PA4115 AMP nucleosidase, Pseudomonas aeruginosa

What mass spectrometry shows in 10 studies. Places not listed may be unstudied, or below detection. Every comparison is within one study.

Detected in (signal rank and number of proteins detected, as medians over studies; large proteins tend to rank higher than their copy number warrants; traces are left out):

- cultured cells (Pseudomonas aeruginosa with Pseudomonas phage WCHPA-P1): #530 of 3400 (1 study)
- cultured cells (Pseudomonas aeruginosa with Pseudomonas phage phiKZ): #860 of 3000 (2 studies, 800 to 920)
- cultured cells: #1100 of 3100 (8 studies, middle half 830 to 1200)
- intracellular in epithelial cells (Pseudomonas aeruginosa with Homo sapiens): #2100 of 4200 (1 study)